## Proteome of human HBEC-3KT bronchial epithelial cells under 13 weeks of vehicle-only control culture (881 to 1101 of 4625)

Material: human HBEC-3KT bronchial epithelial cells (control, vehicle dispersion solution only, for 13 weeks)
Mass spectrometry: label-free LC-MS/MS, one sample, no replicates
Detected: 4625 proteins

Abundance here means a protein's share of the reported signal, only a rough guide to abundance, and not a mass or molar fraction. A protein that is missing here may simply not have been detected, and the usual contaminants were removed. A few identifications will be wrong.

Rank,Gene,Description,Abundance (%)
881,NANS,N-acetylneuraminate-9-phosphate synthase,0.015
882,EWSR1,RNA-binding protein EWS,0.015
883,COMT,Catechol O-methyltransferase,0.015
884,SDC1,Syndecan-1,0.015
885,EIF3K,Eukaryotic translation initiation factor 3 subunit K,0.014
886,SNRPF,Small nuclear ribonucleoprotein F,0.014
887,DDX18,ATP-dependent RNA helicase DDX18,0.014
888,HNRNPDL,Heterogeneous nuclear ribonucleoprotein D-like,0.014
889,SBDS,Ribosome maturation protein SBDS,0.014
890,DSG2,Desmoglein-2,0.014
891,IGF2BP3,Insulin-like growth factor 2 mRNA-binding protein 3,0.014
892,LYPLA1,Acyl-protein thioesterase 1,0.014
893,ANXA8,Annexin A8,0.014
894,EIF1,Eukaryotic translation initiation factor 1,0.014
895,ECHS1,"Enoyl-CoA hydratase, mitochondrial",0.014
896,CORO1B,Coronin-1B,0.014
897,ZC3HAV1,Zinc finger CCCH-type antiviral protein 1,0.014
898,ADAR,Double-stranded RNA-specific adenosine deaminase,0.014
899,G3BP2,Ras GTPase-activating protein-binding protein 2,0.014
900,LONP1,"Lon protease homolog, mitochondrial",0.014
901,SLK,STE20-like serine/threonine-protein kinase,0.014
902,EEA1,Early endosome antigen 1,0.014
903,NMT1,Glycylpeptide N-tetradecanoyltransferase 1,0.014
904,UCHL5,Ubiquitin carboxyl-terminal hydrolase isozyme L5,0.014
905,PTMA,Prothymosin alpha,0.014
906,SNRPA,U1 small nuclear ribonucleoprotein A,0.014
907,ATP6V1B2,"V-type proton ATPase subunit B, brain isoform",0.014
908,BLVRA,Biliverdin reductase A,0.014
909,DGKA,Diacylglycerol kinase alpha,0.014
910,FHL1,Four and a half LIM domains protein 1,0.014
911,CYCS,Cytochrome c,0.014
912,SAR1A,Small COPII coat GTPase SAR1A,0.014
913,ALDH1B1,"Aldehyde dehydrogenase X, mitochondrial",0.014
914,MYO1E,Unconventional myosin-Ie,0.014
915,SMC2,Structural maintenance of chromosomes protein 2,0.014
916,SRP72,Signal recognition particle subunit SRP72,0.014
917,DYNC1LI1,Cytoplasmic dynein 1 light intermediate chain 1,0.014
918,TARDBP,TAR DNA-binding protein 43,0.014
919,PXN,Paxillin,0.014
920,BANF1,Barrier-to-autointegration factor,0.014
921,PFN2,Profilin-2,0.014
922,GEMIN5,Gem-associated protein 5,0.014
923,ARF4,ADP-ribosylation factor 4,0.014
924,FBLIM1,Filamin-binding LIM protein 1,0.014
925,SLC25A6,ADP/ATP translocase 3,0.014
926,ATXN10,Ataxin-10,0.014
927,SNRNP70,U1 small nuclear ribonucleoprotein 70 kDa,0.014
928,SNX2,Sorting nexin-2,0.014
929,VASP,Vasodilator-stimulated phosphoprotein,0.014
930,SMARCA5,SWI/SNF-related matrix-associated actin-dependent regulator of chromatin subfamily A member 5,0.013
931,ITPR3,"Inositol 1,4,5-trisphosphate-gated calcium channel ITPR3",0.013
932,MTPN,Myotrophin,0.013
933,MAP2K2,Dual specificity mitogen-activated protein kinase kinase 2,0.013
934,AK4,"Adenylate kinase 4, mitochondrial",0.013
935,SH3GL1,Endophilin-A2,0.013
936,CLINT1,Clathrin interactor 1,0.013
937,RGPD8/RGPD5,RANBP2-like and GRIP domain-containing protein 8,0.013
938,MTA2,Metastasis-associated protein MTA2,0.013
939,COPS2,COP9 signalosome complex subunit 2,0.013
940,HNRNPH2,Heterogeneous nuclear ribonucleoprotein H2,0.013
941,TMEM40,Transmembrane protein 40,0.013
942,TOMM70,Mitochondrial import receptor subunit TOM70,0.013
943,OSBPL3,Oxysterol-binding protein-related protein 3,0.013
944,ACIN1,Apoptotic chromatin condensation inducer in the nucleus,0.013
945,AKR1C3,Aldo-keto reductase family 1 member C3,0.013
946,TM9SF4,Transmembrane 9 superfamily member 4,0.013
947,IFI16,Gamma-interferon-inducible protein 16,0.013
948,RBM39,RNA-binding protein 39,0.013
949,CDH1,Cadherin-1,0.013
950,NIT2,Omega-amidase NIT2,0.013
951,RPL37A,Large ribosomal subunit protein eL43,0.013
952,PSMF1,Proteasome inhibitor PI31 subunit,0.013
953,MTDH,Protein LYRIC,0.013
954,SSBP1,"Single-stranded DNA-binding protein, mitochondrial",0.013
955,PAK2,Serine/threonine-protein kinase PAK 2,0.013
956,PPP3CA,Protein phosphatase 3 catalytic subunit alpha,0.013
957,GM2A,Ganglioside GM2 activator,0.013
958,SHMT1,"Serine hydroxymethyltransferase, cytosolic",0.013
959,PSMD5,26S proteasome non-ATPase regulatory subunit 5,0.013
960,S100A16,Protein S100-A16,0.013
961,MCTS1,Malignant T-cell-amplified sequence 1,0.013
962,SMC4,Structural maintenance of chromosomes protein 4,0.013
963,TRIM25,E3 ubiquitin/ISG15 ligase TRIM25,0.013
964,SPAG5,Sperm-associated antigen 5,0.013
965,GCLC,Glutamate--cysteine ligase catalytic subunit,0.013
966,COLGALT1,Procollagen galactosyltransferase 1,0.013
967,NEDD8,Ubiquitin-like protein NEDD8,0.013
968,NXN,Nucleoredoxin,0.013
969,PSMB3,Proteasome subunit beta type-3,0.013
970,DNMT1,DNA (cytosine-5)-methyltransferase 1,0.012
971,PPM1G,Protein phosphatase 1G,0.012
972,UNC45A,Protein unc-45 homolog A,0.012
973,RTRAF,"RNA transcription, translation and transport factor protein",0.012
974,SRRT,Serrate RNA effector molecule homolog,0.012
975,LETM1,Mitochondrial proton/calcium exchanger protein,0.012
976,SEPTIN8,Septin-8,0.012
977,ZNF207,BUB3-interacting and GLEBS motif-containing protein ZNF207,0.012
978,AKR1B10,Aldo-keto reductase family 1 member B10,0.012
979,PPP1R13L,RelA-associated inhibitor,0.012
980,ERP29,Endoplasmic reticulum resident protein 29,0.012
981,PDCD10,Programmed cell death protein 10,0.012
982,EDF1,Endothelial differentiation-related factor 1,0.012
983,COPS3,COP9 signalosome complex subunit 3,0.012
984,JPT2,Jupiter microtubule associated homolog 2,0.012
985,SUMO2,Small ubiquitin-related modifier 2,0.012
986,ERLIN2,Erlin-2,0.012
987,LAP3,Cytosol aminopeptidase,0.012
988,BCAM,Basal cell adhesion molecule,0.012
989,MVD,Diphosphomevalonate decarboxylase,0.012
990,CYRIB,CYFIP-related Rac1 interactor B,0.012
991,GRHPR,Glyoxylate reductase/hydroxypyruvate reductase,0.012
992,COX4I1,"Cytochrome c oxidase subunit 4 isoform 1, mitochondrial",0.012
993,EPHA2,Ephrin type-A receptor 2,0.012
994,PDXK,Pyridoxal kinase,0.012
995,GNL3,Guanine nucleotide-binding protein-like 3,0.012
996,PSMD8,26S proteasome non-ATPase regulatory subunit 8,0.012
997,SARG,Specifically androgen-regulated gene protein,0.012
998,PDCD11,Protein RRP5 homolog,0.012
999,ABCF2,ATP-binding cassette sub-family F member 2,0.012
1000,FHL2,Four and a half LIM domains protein 2,0.012
1001,RRP12,RRP12-like protein,0.012
1002,CD9,CD9 antigen,0.012
1003,RBBP4,Histone-binding protein RBBP4,0.012
1004,BCCIP,BRCA2 and CDKN1A-interacting protein,0.012
1005,DLD,"Dihydrolipoyl dehydrogenase, mitochondrial",0.012
1006,SRP68,Signal recognition particle subunit SRP68,0.012
1007,ACSL4,Long-chain-fatty-acid--CoA ligase 4,0.012
1008,ASCC3,Activating signal cointegrator 1 complex subunit 3,0.012
1009,NUP214,Nuclear pore complex protein Nup214,0.012
1010,GSDME,Gasdermin-E,0.012
1011,TOMM34,Mitochondrial import receptor subunit TOM34,0.012
1012,NSDHL,"Sterol-4-alpha-carboxylate 3-dehydrogenase, decarboxylating",0.012
1013,DLG5,Disks large homolog 5,0.012
1014,ACSS2,"Acetyl-coenzyme A synthetase, cytoplasmic",0.012
1015,ATP1B3,Sodium/potassium-transporting ATPase subunit beta-3,0.012
1016,STK24,Serine/threonine-protein kinase 24,0.011
1017,NOMO2/NOMO3/NOMO1,BOS complex subunit NOMO2,0.011
1018,PGLS,6-phosphogluconolactonase,0.011
1019,CTSZ,Cathepsin Z,0.011
1020,VPS26A,Vacuolar protein sorting-associated protein 26A,0.011
1021,YAP1,Transcriptional coactivator YAP1,0.011
1022,CMPK1,UMP-CMP kinase,0.011
1023,NRDC,Nardilysin,0.011
1024,SCARB1,Scavenger receptor class B member 1,0.011
1025,DNM2,Dynamin-2,0.011
1026,SNX1,Sorting nexin-1,0.011
1027,AIMP2,Aminoacyl tRNA synthase complex-interacting multifunctional protein 2,0.011
1028,ATP5MG,"ATP synthase F(0) complex subunit g, mitochondrial",0.011
1029,INF2,Inverted formin-2,0.011
1030,MSH2,DNA mismatch repair protein Msh2,0.011
1031,AK1,Adenylate kinase isoenzyme 1,0.011
1032,EHD4,EH domain-containing protein 4,0.011
1033,TM9SF2,Transmembrane 9 superfamily member 2,0.011
1034,RBM4,RNA-binding protein 4,0.011
1035,TTLL12,Tubulin--tyrosine ligase-like protein 12,0.011
1036,AP1B1,AP-1 complex subunit beta-1,0.011
1037,LUZP1,Leucine zipper protein 1,0.011
1038,IARS2,"Isoleucine--tRNA ligase, mitochondrial",0.011
1039,CARS1,"Cysteine--tRNA ligase, cytoplasmic",0.011
1040,MT-CO2,Cytochrome c oxidase subunit 2,0.011
1041,DCUN1D5,DCN1-like protein 5,0.011
1042,BCAP31,B-cell receptor-associated protein 31,0.011
1043,RBM8A,RNA-binding protein 8A,0.011
1044,MAP2K1,Dual specificity mitogen-activated protein kinase kinase 1,0.011
1045,VPS4B,Vacuolar protein sorting-associated protein 4B,0.011
1046,ECPAS,Proteasome adapter and scaffold protein ECM29,0.011
1047,ERGIC1,Endoplasmic reticulum-Golgi intermediate compartment protein 1,0.011
1048,NT5E,5'-nucleotidase,0.011
1049,TMED10,Transmembrane emp24 domain-containing protein 10,0.011
1050,PPP2R2A,Serine/threonine-protein phosphatase 2A 55 kDa regulatory subunit B alpha isoform,0.011
1051,CLIC4,Chloride intracellular channel protein 4,0.011
1052,NDRG3,Protein NDRG3,0.011
1053,KPNA4,Importin subunit alpha-3,0.011
1054,SNRPA1,U2 small nuclear ribonucleoprotein A',0.011
1055,SEC24C,Protein transport protein Sec24C,0.011
1056,UMPS,Uridine 5'-monophosphate synthase,0.011
1057,LAMA5,Laminin subunit alpha-5,0.011
1058,TES,Testin,0.011
1059,ACBD3,Golgi resident protein GCP60,0.011
1060,EVPL,Envoplakin,0.011
1061,EIF4E,Eukaryotic translation initiation factor 4E,0.011
1062,ATP5F1D,"ATP synthase F(1) complex subunit delta, mitochondrial",0.011
1063,MTREX,Exosome RNA helicase MTR4,0.011
1064,SEC23A,Protein transport protein Sec23A,0.011
1065,SRP54,Signal recognition particle subunit SRP54,0.011
1066,PDS5A,Sister chromatid cohesion protein PDS5 homolog A,0.011
1067,APRT,Adenine phosphoribosyltransferase,0.011
1068,IGF2BP2,Insulin-like growth factor 2 mRNA-binding protein 2,0.011
1069,BAG6,Large proline-rich protein BAG6,0.011
1070,RBM25,RNA-binding protein 25,0.011
1071,SLC2A1,"Solute carrier family 2, facilitated glucose transporter member 1",0.011
1072,POLR2B,DNA-directed RNA polymerase II subunit RPB2,0.011
1073,CSNK1A1,Casein kinase I isoform alpha,0.011
1074,COTL1,Coactosin-like protein,0.011
1075,HMGB2,High mobility group protein B2,0.011
1076,QDPR,Dihydropteridine reductase,0.011
1077,ITGB6,Integrin beta-6,0.011
1078,GBE1,"1,4-alpha-glucan-branching enzyme",0.01
1079,UBA2,SUMO-activating enzyme subunit 2,0.01
1080,LYAR,Cell growth-regulating nucleolar protein,0.01
1081,CRIP2,Cysteine-rich protein 2,0.01
1082,CTBP2,C-terminal-binding protein 2,0.01
1083,RPS15,Small ribosomal subunit protein uS19,0.01
1084,DNAJC7,DnaJ homolog subfamily C member 7,0.01
1085,NDUFA8,NADH dehydrogenase [ubiquinone] 1 alpha subcomplex subunit 8,0.01
1086,PDHA1,"Pyruvate dehydrogenase E1 component subunit alpha, somatic form, mitochondrial",0.01
1087,CPD,Carboxypeptidase D,0.01
1088,AIFM1,"Apoptosis-inducing factor 1, mitochondrial",0.01
1089,SNRPC,U1 small nuclear ribonucleoprotein C,0.01
1090,EMD,Emerin,0.01
1091,METAP2,Methionine aminopeptidase 2,0.01
1092,TPM1,Tropomyosin alpha-1 chain,0.01
1093,IMPDH1,Inosine-5'-monophosphate dehydrogenase 1,0.01
1094,ASH1L,Histone-lysine N-methyltransferase ASH1L,0.01
1095,TTC1,Tetratricopeptide repeat protein 1,0.01
1096,PYCARD,Apoptosis-associated speck-like protein containing a CARD,0.01
1097,TICAM2/TMED7,TIR domain-containing adapter molecule 2,0.01
1098,CIAPIN1,Anamorsin,0.01
1099,PPP1R12A,Protein phosphatase 1 regulatory subunit 12A,0.01
1100,ARHGAP1,Rho GTPase-activating protein 1,0.01
1101,SON,Protein SON,0.01